== Rattus norvegicus Naa25 (N-alpha-acetyltransferase 25, NatB auxiliary subunit) [Q6QI44] ==

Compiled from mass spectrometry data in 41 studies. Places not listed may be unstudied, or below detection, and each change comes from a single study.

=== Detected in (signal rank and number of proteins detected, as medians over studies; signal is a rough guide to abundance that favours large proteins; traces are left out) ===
INS-1 832/13 cells  no. 730 of 3200 (1 study)
spermatids  no. 940 of 4200 (1 study)
heart primordium  no. 1300 of 7200 (1 study)
spermatocytes  no. 1000 of 4300 (1 study)
primitive heart tube  no. 1500 of 7100 (1 study)
RCS cells  no. 1100 of 3400 (1 study)
spinal cord  no. 1700 of 6200 (3 studies, 320 to 2700)
INS-1 cells  no. 1600 of 5000 (1 study)
prostate  no. 1400 of 3900 (1 study)
cultured neuronal cells  no. 2000 of 6300 (1 study)
PC12 cells  no. 1400 of 2900 (2 studies, 890 to 1800)
INS-1E cells  no. 2100 of 6300 (2 studies, 1700 to 2400)
Sertoli cells  no. 1700 of 4400 (1 study)
lateral septum  no. 1700 of 3800 (1 study)
cardiac fibroblasts  no. 1400 of 2800 (1 study)
astrocytes  no. 1700 of 3700 (1 study)
hippocampus  no. 2600 of 8000 (3 studies, 1700 to 2700)
cardiomyocytes  no. 2000 of 4200 (2 studies, 1500 to 2400)
oligodendrocyte precursor cells  no. 1900 of 3400 (1 study)
frontal cortex  no. 2800 of 6700 (1 study)
heart  no. 2900 of 6400 (3 studies, 2400 to 3900)
kidney  no. 3200 of 7600 (2 studies, 3100 to 3300)
neurointermediate lobe of pituitary  no. 3200 of 7400 (2 studies, 3100 to 3300)
brain  no. 2100 of 3200 (3 studies, 1900 to 3700)
testis  no. 2500 of 4200 (2 studies, 1400 to 3600)
NR8383 cells  no. 3000 of 6000 (1 study)
left ventricle  no. 2900 of 5400 (1 study)
right ventricle  no. 2900 of 5300 (1 study)
trigeminal ganglion  no. 2900 of 4800 (1 study)
thymus  no. 2600 of 3800 (1 study)
cortical neurons  no. 2900 of 4700 (1 study)
right atrium  no. 3300 of 5700 (1 study)
cerebellar white matter  no. 3100 of 4900 (1 study)
medial prefrontal cortex  no. 2900 of 4500 (1 study)
left atrium  no. 3300 of 5600 (1 study)
cerebellum molecular layer  no. 3300 of 5100 (1 study)
nucleus accumbens  no. 3600 of 5900 (2 studies, 2700 to 4600)
bone marrow mesenchymal stromal cells  no. 4700 of 7300 (1 study)

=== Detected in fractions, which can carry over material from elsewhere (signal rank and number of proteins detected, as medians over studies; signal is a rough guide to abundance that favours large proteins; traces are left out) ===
INS-1E cells, cytoplasm  no. 1400 of 6800 (1 study)
INS-1E cells, membranes  no. 2400 of 9300 (1 study)

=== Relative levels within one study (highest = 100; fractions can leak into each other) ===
fractions of INS-1E cells: cytoplasm 100, whole 43, membranes 41, nucleus 9

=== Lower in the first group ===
Rbm20 knockout vs wild type, in ventricular heart tissue of 3-week-old rats: 2.1-fold (n=8)

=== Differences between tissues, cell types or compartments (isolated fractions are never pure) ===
cytoplasm vs total lysate, in Rattus norvegicus INS-1E cells: 1.6-fold higher (n=3)
nucleus vs total lysate, in Rattus norvegicus INS-1E cells: 4.8-fold lower (n=3)